## Homo sapiens TEX101 Testis-expressed protein 101

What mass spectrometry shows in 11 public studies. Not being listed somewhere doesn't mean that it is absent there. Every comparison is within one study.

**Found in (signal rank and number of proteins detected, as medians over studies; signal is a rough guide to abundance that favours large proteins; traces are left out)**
seminal plasma [no. 120 of 780 (1 study)]
sperm [no. 260 of 3300 (8 studies, middle half 210 to 590)]
semen [no. 220 of 1300 (2 studies, 160 to 280)]
testis [no. 1300 of 3900 (2 studies, 410 to 2300)]

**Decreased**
Sertoli cell only syndrome vs obstructive azoospermia with normal spermatogenesis, in formalin-fixed paraffin-embedded testis biopsies from men with azoospermia: 2.2× (n=9)
Sertoli cell only syndrome vs hypospermatogenesis, in formalin-fixed paraffin-embedded testis biopsies from men with azoospermia: 1.8× (n=9)